Title: VAN1, Mannan polymerase I complex VAN1 subunit in Saccharomyces cerevisiae [P23642]

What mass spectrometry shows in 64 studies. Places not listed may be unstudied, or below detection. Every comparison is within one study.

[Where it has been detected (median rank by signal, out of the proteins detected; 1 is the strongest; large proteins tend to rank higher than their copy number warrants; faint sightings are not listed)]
  cultured cells — no. 1500 of 3400 (56 studies, middle half 1400 to 1900)
  colonies — no. 1400 of 2500 (1 study)

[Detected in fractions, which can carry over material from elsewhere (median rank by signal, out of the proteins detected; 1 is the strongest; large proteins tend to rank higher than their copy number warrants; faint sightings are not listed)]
  cultured cells, ER membranes, Elo3 immunoisolation — no. 130 of 2100 (1 study)
  cultured cells, vacuolar membrane — no. 400 of 2600 (1 study)
  cultured cells, carbonate-washed membranes — no. 450 of 2900 (1 study)
  cultured cells, ER membranes, Rtn1 immunoisolation — no. 350 of 1600 (1 study)
  cultured cells, 12,000 g pellet — no. 560 of 3600 (1 study)
  cultured cells, 24,000 g pellet — no. 560 of 3400 (1 study)
  cultured cells, 6,000 g pellet — no. 830 of 4000 (1 study)
  cultured cells, insoluble fraction — no. 810 of 3300 (1 study)
  cultured cells, 1,000 g pellet — no. 1100 of 3900 (1 study)

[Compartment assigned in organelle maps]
  Golgi apparatus — yeast cells
  golgi apparatus — yeast cells

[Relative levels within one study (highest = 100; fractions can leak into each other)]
  fractions of cultured cells: ER membranes, Rtn1 immunoisolation 100, carbonate-washed membranes 48, crude membranes 19, whole 7
  fractions of cultured cells: 12,000 g pellet 100, 24,000 g pellet 85, 6,000 g pellet 76, 1,000 g pellet 60, down to cytosol 18

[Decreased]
  desiccated and rehydrated soluble fraction vs total lysate [clarified lysate of Saccharomyces cerevisiae BY4742 cells from log-phase culture]: 2.6× (n=3)

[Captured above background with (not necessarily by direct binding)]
  His-Hsc82 pull-down vs untagged strain pull-down [cobalt-affinity pull-downs from UV-irradiated Saccharomyces cerevisiae W303 cells]: 2.3× (n=3)
  Atg1-3GFP pull-down in atg11 deletion cells vs GFP alone [anti-GFP pull-downs from phosphate-starved (8 h) Saccharomyces cerevisiae cells]: quantified only in Atg1-GFP in atg11 deletion (n=4)

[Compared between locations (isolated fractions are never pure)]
  Elo3-isolated ER membranes vs whole cell lysate [Saccharomyces cerevisiae cells expressing Elo3 bait grown in SCD complete medium]: 13× higher (n=3)
  Rtn1-isolated ER membranes vs whole cell lysate [Saccharomyces cerevisiae cells expressing Rtn1 bait grown in SCD complete medium]: 13× higher (n=3)

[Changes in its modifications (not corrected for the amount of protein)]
  S25 phosphorylation (P23642): 8 days of starvation vs exponential growth, both untreated [Saccharomyces cerevisiae cells grown in SD medium]: 4.6× lower (n=3)
  S25 phosphorylation (P23642): heat shock vs exponential growth, both untreated [Saccharomyces cerevisiae cells grown in SD medium]: 2.5× lower (n=3)
  S25 phosphorylation (P23642): nitrogen starvation vs exponential growth, wild type [Saccharomyces cerevisiae wild-type cells grown in synthetic dextrose complete medium]: 1.6× lower (n=6)
  S25 phosphorylation (P23642): starvation vs exponential growth [Saccharomyces cerevisiae BY4741 cells]: 2.1× higher (n=2)
  S42 phosphorylation (P23642): nitrogen starvation vs exponential growth, wild type [Saccharomyces cerevisiae wild-type cells grown in synthetic dextrose complete medium]: 4× lower (n=6)
  S44 phosphorylation (P23642): nitrogen starvation vs exponential growth, wild type [Saccharomyces cerevisiae wild-type cells grown in synthetic dextrose complete medium]: 2.6× lower (n=6)